# Cer 20:0;O3/26:0

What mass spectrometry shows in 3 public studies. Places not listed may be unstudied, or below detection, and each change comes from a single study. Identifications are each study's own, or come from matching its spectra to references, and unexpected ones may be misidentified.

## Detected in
bone (Homo sapiens) [1 study]
stool (Homo sapiens) [1 study]
RCC4 cells (Homo sapiens) [1 study]